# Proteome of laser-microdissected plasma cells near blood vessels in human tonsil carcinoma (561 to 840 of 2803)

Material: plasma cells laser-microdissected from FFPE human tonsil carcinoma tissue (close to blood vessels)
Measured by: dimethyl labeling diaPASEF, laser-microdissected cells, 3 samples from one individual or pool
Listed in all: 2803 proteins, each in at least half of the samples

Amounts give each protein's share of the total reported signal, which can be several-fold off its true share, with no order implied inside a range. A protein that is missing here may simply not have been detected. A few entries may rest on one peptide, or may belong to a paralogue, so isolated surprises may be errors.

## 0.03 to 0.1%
A2M Alpha-2-macroglobulin [P01023]
ABCC3 ATP-binding cassette sub-family C member 3 [O15438]
ABHD14B Putative protein-lysine deacylase ABHD14B [Q96IU4]
ACADVL Very long-chain specific acyl-CoA dehydrogenase, mitochondrial [P49748]
ACO2 Aconitate hydratase, mitochondrial [Q99798]
ACP1 Low molecular weight phosphotyrosine protein phosphatase [P24666]
ACTN1 Alpha-actinin-1 [P12814]
ADA2 Adenosine deaminase 2 [Q9NZK5]
AHCY Adenosylhomocysteinase [P23526]
AHCYL1 S-adenosylhomocysteine hydrolase-like protein 1 [O43865]
AIF1 Allograft inflammatory factor 1 [P55008]
AKR1B1 Aldo-keto reductase family 1 member B1 [P15121]
AKR7A2 Aflatoxin B1 aldehyde reductase member 2 [O43488]
ALDH1A1 Aldehyde dehydrogenase 1A1 [P00352]
ALDH3A2 Aldehyde dehydrogenase family 3 member A2 [P51648]
ALDH9A1 4-trimethylaminobutyraldehyde dehydrogenase [P49189]
ALG1 Chitobiosyldiphosphodolichol beta-mannosyltransferase [Q9BT22]
ANXA11 Annexin A11 [P50995]
ANXA7 Annexin A7 [P20073]
AP1G2 AP-1 complex subunit gamma-like 2 [O75843]
APOA1 Apolipoprotein A-I [P02647]
APOE Apolipoprotein E [P02649]
ARF3/ARF1 ADP-ribosylation factor 3 [P61204]
ARID1A AT-rich interactive domain-containing protein 1A [O14497]
ARPC3 Actin-related protein 2/3 complex subunit 3 [O15145]
ARPC5 Actin-related protein 2/3 complex subunit 5 [O15511]
ASNS Asparagine synthetase [glutamine-hydrolyzing] [P08243]
ATAD3A ATPase family AAA domain-containing protein 3A [Q9NVI7]
ATIC Bifunctional purine biosynthesis protein ATIC [P31939]
ATP1A1 Sodium/potassium-transporting ATPase subunit alpha-1 [P05023]
ATP6V1A V-type proton ATPase catalytic subunit A [P38606]
ATP6V1H V-type proton ATPase subunit H [Q9UI12]
BCAM Basal cell adhesion molecule [P50895]
BLVRA Biliverdin reductase A [P53004]
BLVRB Flavin reductase (NADPH) [P30043]
BRI3BP BRI3-binding protein [Q8WY22]
BUB3 Mitotic checkpoint protein BUB3 [O43684]
CALD1 Caldesmon [Q05682]
CAP1 Adenylyl cyclase-associated protein 1 [Q01518]
CAPN1 Calpain-1 catalytic subunit [P07384]
CCT2 T-complex protein 1 subunit beta [P78371]
CCT6A T-complex protein 1 subunit zeta [P40227]
CD44 CD44 antigen [P16070]
CENPB Major centromere autoantigen B [P07199]
CFAP298 Cilia- and flagella-associated protein 298 [P57076]
CHMP4B Charged multivesicular body protein 4b [Q9H444]
CLIC1 Chloride intracellular channel protein 1 [O00299]
CLIC4 Chloride intracellular channel protein 4 [Q9Y696]
CLTC Clathrin heavy chain 1 [Q00610]
CMPK1 UMP-CMP kinase [P30085]
COL14A1 Collagen alpha-1(XIV) chain [Q05707]
COPA Coatomer subunit alpha [P53621]
COPB1 Coatomer subunit beta [P53618]
COPB2 Coatomer subunit beta' [P35606]
CORO1B Coronin-1B [Q9BR76]
CORO1C Coronin-1C [Q9ULV4]
COTL1 Coactosin-like protein [Q14019]
COX5A Cytochrome c oxidase subunit 5A, mitochondrial [P20674]
CPNE1 Copine-1 [Q99829]
CPSF6 Cleavage and polyadenylation specificity factor subunit 6 [Q16630]
CSRP1 Cysteine and glycine-rich protein 1 [P21291]
CSTA Cystatin-A [P01040]
CSTF2T Cleavage stimulation factor subunit 2 tau variant [Q9H0L4]
DARS2 Aspartate--tRNA ligase, mitochondrial [Q6PI48]
DCAF1 DDB1- and CUL4-associated factor 1 [Q9Y4B6]
DCLK1 Serine/threonine-protein kinase DCLK1 [O15075]
DCTN2 Dynactin subunit 2 [Q13561]
DDX39B Spliceosome RNA helicase DDX39B [Q13838]
DDX5 Probable ATP-dependent RNA helicase DDX5 [P17844]
DERA Deoxyribose-phosphate aldolase [Q9Y315]
DHX15 ATP-dependent RNA helicase DHX15 [O43143]
DHX9 ATP-dependent RNA helicase A [Q08211]
DNAJC9 DnaJ homolog subfamily C member 9 [Q8WXX5]
DPYSL2 Dihydropyrimidinase-related protein 2 [Q16555]
DYNC1I2 Cytoplasmic dynein 1 intermediate chain 2 [Q13409]
ECI1 Enoyl-CoA delta isomerase 1, mitochondrial [P42126]
EEF1A1/EEF1A1P5 Elongation factor 1-alpha 1 [P68104]
EFTUD2 116 kDa U5 small nuclear ribonucleoprotein component [Q15029]
EIF2B1 Translation initiation factor eIF2B subunit alpha [Q14232]
EIF2S3 Eukaryotic translation initiation factor 2 subunit 3 [P41091]
EIF4A3 Eukaryotic initiation factor 4A-III [P38919]
EIF4B Eukaryotic translation initiation factor 4B [P23588]
EIF5 Eukaryotic translation initiation factor 5 [P55010]
EMILIN1 EMILIN-1 [Q9Y6C2]
EPRS1 Bifunctional glutamate/proline--tRNA ligase [P07814]
ERH Enhancer of rudimentary homolog [P84090]
ERP44 Endoplasmic reticulum resident protein 44 [Q9BS26]
ETFA Electron transfer flavoprotein subunit alpha, mitochondrial [P13804]
ETFB Electron transfer flavoprotein subunit beta [P38117]
EVL Ena/VASP-like protein [Q9UI08]
FAM98B Protein FAM98B [Q52LJ0]
FARSA Phenylalanine--tRNA ligase alpha subunit [Q9Y285]
FARSB Phenylalanine--tRNA ligase beta subunit [Q9NSD9]
FAU Ubiquitin-like FUBI-ribosomal protein eS30 fusion protein [P62861]
FBL rRNA 2'-O-methyltransferase fibrillarin [P22087]
FBP1 Fructose-1,6-bisphosphatase 1 [P09467]
FGG Fibrinogen gamma chain [P02679]
FLG2 Filaggrin-2 [Q5D862]
FNBP4 Formin-binding protein 4 [Q8N3X1]
FOXK1 Forkhead box protein K1 [P85037]
GARS1 Glycine--tRNA ligase [P41250]
GFUS GDP-L-fucose synthase [Q13630]
GLOD4 Glyoxalase domain-containing protein 4 [Q9HC38]
GLRX3 Glutaredoxin-3 [O76003]
GMPR2 GMP reductase 2 [Q9P2T1]
GNAI3 Guanine nucleotide-binding protein G(i) subunit alpha-3 [P08754]
GPD2 Glycerol-3-phosphate dehydrogenase, mitochondrial [P43304]
GPX1 Glutathione peroxidase 1 [P07203]
GSTO1 Glutathione S-transferase omega-1 [P78417]
GTPBP4 GTP-binding protein 4 [Q9BZE4]
HADH Hydroxyacyl-coenzyme A dehydrogenase, mitochondrial [Q16836]
HADHB Trifunctional enzyme subunit beta, mitochondrial [P55084]
HBG2 Hemoglobin subunit gamma-2 [P69892]
HDAC1 Histone deacetylase 1 [Q13547]
HDGFL2 Hepatoma-derived growth factor-related protein 2 [Q7Z4V5]
HIBCH 3-hydroxyisobutyryl-CoA hydrolase, mitochondrial [Q6NVY1]
HK1 Hexokinase-1 [P19367]
HNRNPAB Heterogeneous nuclear ribonucleoprotein A/B [Q99729]
HNRNPC Heterogeneous nuclear ribonucleoproteins C1/C2 [P07910]
HNRNPL Heterogeneous nuclear ribonucleoprotein L [P14866]
HNRNPUL2 Heterogeneous nuclear ribonucleoprotein U-like protein 2 [Q1KMD3]
HPGD 15-hydroxyprostaglandin dehydrogenase [NAD(+)] [P15428]
HSPA9 Stress-70 protein, mitochondrial [P38646]
HSPE1 10 kDa heat shock protein, mitochondrial [P61604]
IDH1 Isocitrate dehydrogenase [NADP] cytoplasmic [O75874]
IDH3A Isocitrate dehydrogenase [NAD] subunit alpha, mitochondrial [P50213]
IFI16 Gamma-interferon-inducible protein 16 [Q16666]
IFIT3 Interferon-induced protein with tetratricopeptide repeats 3 [O14879]
IGHV1-2 Immunoglobulin heavy variable 1-2 [P23083]
IL16 Pro-interleukin-16 [Q14005]
INPP5D Phosphatidylinositol 3,4,5-trisphosphate 5-phosphatase 1 [Q92835]
IRF4 Interferon regulatory factor 4 [Q15306]
ITGB2 Integrin beta-2 [P05107]
JPT1 Jupiter microtubule associated homolog 1 [Q9UK76]
KCTD12 BTB/POZ domain-containing protein KCTD12 [Q96CX2]
KDSR 3-ketodihydrosphingosine reductase [Q06136]
KHSRP Far upstream element-binding protein 2 [Q92945]
KRT6A Keratin, type II cytoskeletal 6A [P02538]
LAMA4 Laminin subunit alpha-4 [Q16363]
LAMC1 Laminin subunit gamma-1 [P11047]
LAMTOR1 Ragulator complex protein LAMTOR1 [Q6IAA8]
LANCL1 Glutathione S-transferase LANCL1 [O43813]
LMNB2 Lamin-B2 [Q03252]
LMO7 LIM domain only protein 7 [Q8WWI1]
LRRC47 Leucine-rich repeat-containing protein 47 [Q8N1G4]
LSP1 Lymphocyte-specific protein 1 [P33241]
LSS Lanosterol synthase [P48449]
LTA4H Leukotriene A-4 hydrolase [P09960]
LUM Lumican [P51884]
LYPLA2 Acyl-protein thioesterase 2 [O95372]
MACROH2A1 Core histone macro-H2A.1 [O75367]
MACROH2A2 Core histone macro-H2A.2 [Q9P0M6]
MAPK1 Mitogen-activated protein kinase 1 [P28482]
MARS1 Methionine--tRNA ligase, cytoplasmic [P56192]
MAT2A S-adenosylmethionine synthase isoform type-2 [P31153]
MAT2B Methionine adenosyltransferase 2 subunit beta [Q9NZL9]
MCM9 DNA helicase MCM9 [Q9NXL9]
MIA2 Melanoma inhibitory activity protein 2 [Q96PC5]
MOGS Mannosyl-oligosaccharide glucosidase [Q13724]
MTHFD1 C-1-tetrahydrofolate synthase, cytoplasmic [P11586]
MX1 Interferon-induced GTP-binding protein Mx1 [P20591]
NACA Nascent polypeptide-associated complex subunit alpha, muscle-specific form [E9PAV3]
NAP1L1 Nucleosome assembly protein 1-like 1 [P55209]
NARS2 Asparaginyl-tRNA synthetase [Q96I59]
NDUFA2 NADH dehydrogenase [ubiquinone] 1 alpha subcomplex subunit 2 [O43678]
NDUFB4 NADH dehydrogenase [ubiquinone] 1 beta subcomplex subunit 4 [O95168]
NDUFB5 NADH dehydrogenase [ubiquinone] 1 beta subcomplex subunit 5, mitochondrial [O43674]
NID1 Nidogen-1 [P14543]
NME3 Nucleoside diphosphate kinase 3 [Q13232]
NPEPPS Puromycin-sensitive aminopeptidase [P55786]
NSF Vesicle-fusing ATPase [P46459]
NT5C 5'(3')-deoxyribonucleotidase, cytosolic type [Q8TCD5]
NUP50 Nuclear pore complex protein Nup50 [Q9UKX7]
OPLAH 5-oxoprolinase [O14841]
OSBP Oxysterol-binding protein 1 [P22059]
OSGEP tRNA N6-adenosine threonylcarbamoyltransferase [Q9NPF4]
OTUB1 Ubiquitin thioesterase OTUB1 [Q96FW1]
PABPC4 Polyadenylate-binding protein 4 [Q13310]
PAXX Protein PAXX [Q9BUH6]
PCK2 Phosphoenolpyruvate carboxykinase [GTP], mitochondrial [Q16822]
PCYOX1 Prenylcysteine oxidase 1 [Q9UHG3]
PDAP1 28 kDa heat- and acid-stable phosphoprotein [Q13442]
PDCD4 Programmed cell death protein 4 [Q53EL6]
PEPD Xaa-Pro dipeptidase [P12955]
PFKP ATP-dependent 6-phosphofructokinase, platelet type [Q01813]
PGRMC2 Membrane-associated progesterone receptor component 2 [O15173]
PLEC Plectin [Q15149]
PMM2 Phosphomannomutase 2 [O15305]
PNN Pinin [Q9H307]
PNP Purine nucleoside phosphorylase [P00491]
PNPT1 Polyribonucleotide nucleotidyltransferase 1, mitochondrial [Q8TCS8]
PPID Peptidyl-prolyl cis-trans isomerase D [Q08752]
PPL Periplakin [O60437]
PPP1CA Serine/threonine-protein phosphatase PP1-alpha catalytic subunit [P62136]
PPP6C Serine/threonine-protein phosphatase 6 catalytic subunit [O00743]
PPWD1 Peptidylprolyl isomerase domain and WD repeat-containing protein 1 [Q96BP3]
PRKDC DNA-dependent protein kinase catalytic subunit [P78527]
PSMB3 Proteasome subunit beta type-3 [P49720]
PSMB8 Proteasome subunit beta type-8 [P28062]
PSMC6 26S proteasome regulatory subunit 10B [P62333]
PTGR3 Prostaglandin reductase 3 [Q8N4Q0]
PTPRC Receptor-type tyrosine-protein phosphatase C [P08575]
RAB10 Ras-related protein Rab-10 [P61026]
RAB1B Ras-related protein Rab-1B [Q9H0U4]
RAB2A Ras-related protein Rab-2A [P61019]
RAB3D Ras-related protein Rab-3D [O95716]
RAB6A Ras-related protein Rab-6A [P20340]
RABGAP1L Rab GTPase-activating protein 1-like [Q5R372]
RALY RNA-binding protein Raly [Q9UKM9]
RANBP2 E3 SUMO-protein ligase RanBP2 [P49792]
RAP1B Ras-related protein Rap-1b [P61224]
RARS1 Arginine--tRNA ligase, cytoplasmic [P54136]
RBM39 RNA-binding protein 39 [Q14498]
RDX Radixin [P35241]
RETREG3 Reticulophagy regulator 3 [Q86VR2]
RPL12 Large ribosomal subunit protein uL11 [P30050]
RPL15 Large ribosomal subunit protein eL15 [P61313]
RPL17 Large ribosomal subunit protein uL22 [P18621]
RPL23 Large ribosomal subunit protein uL14 [P62829]
RPL28 Large ribosomal subunit protein eL28 [P46779]
RPL6 Large ribosomal subunit protein eL6 [Q02878]
RPL7 Large ribosomal subunit protein uL30 [P18124]
RPL8 Large ribosomal subunit protein uL2 [P62917]
RPN1 Dolichyl-diphosphooligosaccharide--protein glycosyltransferase subunit 1 [P04843]
RPRD1B Regulation of nuclear pre-mRNA domain-containing protein 1B [Q9NQG5]
RPS16 Small ribosomal subunit protein uS9 [P62249]
RPS25 Small ribosomal subunit protein eS25 [P62851]
RPS7 Small ribosomal subunit protein eS7 [P62081]
RPS9 Small ribosomal subunit protein uS4 [P46781]
S100A11 Protein S100-A11 [P31949]
S100A6 Protein S100-A6 [P06703]
S100A8 Protein S100-A8 [P05109]
SAFB Scaffold attachment factor B1 [Q15424]
SCO1 Protein SCO1 homolog, mitochondrial [O75880]
SCRN1 Secernin-1 [Q12765]
SEC23B Protein transport protein Sec23B [Q15437]
SEPTIN2 Septin-2 [Q15019]
SEPTIN8 Septin-8 [Q92599]
SERPINA3 Alpha-1-antichymotrypsin [P01011]
SERPINB1 Leukocyte elastase inhibitor [P30740]
SERPINB9 Serpin B9 [P50453]
SF3A1 Splicing factor 3A subunit 1 [Q15459]
SF3B3 Splicing factor 3B subunit 3 [Q15393]
SFN 14-3-3 protein sigma [P31947]
SLC25A3 Solute carrier family 25 member 3 [Q00325]
SLC25A5 ADP/ATP translocase 2 [P05141]
SLC3A2 Amino acid transporter heavy chain SLC3A2 [P08195]
SNRNP70 U1 small nuclear ribonucleoprotein 70 kDa [P08621]
SRPRB Signal recognition particle receptor subunit beta [Q9Y5M8]
SRRM2 Serine/arginine repetitive matrix protein 2 [Q9UQ35]
SRSF5 Serine/arginine-rich splicing factor 5 [Q13243]
SSB Lupus La protein [P05455]
STT3A Dolichyl-diphosphooligosaccharide--protein glycosyltransferase subunit STT3A [P46977]
SUGP2 SURP and G-patch domain-containing protein 2 [Q8IX01]
TARDBP TAR DNA-binding protein 43 [Q13148]
TARS1 Threonine--tRNA ligase 1, cytoplasmic [P26639]
TCIRG1 V-type proton ATPase 116 kDa subunit a 3 [Q13488]
TES Testin [Q9UGI8]
TF Serotransferrin [P02787]
TLN1 Talin-1 [Q9Y490]
TNPO1 Transportin-1 [Q92973]
TOLLIP Toll-interacting protein [Q9H0E2]
TPM2 Tropomyosin beta chain [P07951]
TPT1 Translationally-controlled tumor protein [P13693]
TRIM28 Transcription intermediary factor 1-beta [Q13263]
TUBB6 Tubulin beta-6 chain [Q9BUF5]
TXNDC17 Thioredoxin domain-containing protein 17 [Q9BRA2]
TXNL1 Thioredoxin-like protein 1 [O43396]
UBE2N Ubiquitin-conjugating enzyme E2 N [P61088]
UBE2V1 Ubiquitin-conjugating enzyme E2 variant 1 [Q13404]
UCHL3 Ubiquitin carboxyl-terminal hydrolase isozyme L3 [P15374]
UQCRC2 Cytochrome b-c1 complex subunit 2, mitochondrial [P22695]
VARS1 Valine--tRNA ligase [P26640]
VCL Vinculin [P18206]
VDAC1 Non-selective voltage-gated ion channel VDAC1 [P21796]
VDAC2 Non-selective voltage-gated ion channel VDAC2 [P45880]
XRCC6 X-ray repair cross-complementing protein 6 [P12956]
YWHAH 14-3-3 protein eta [Q04917]
ZMPSTE24 CAAX prenyl protease 1 homolog [O75844]
ZRANB2 Zinc finger Ran-binding domain-containing protein 2 [O95218]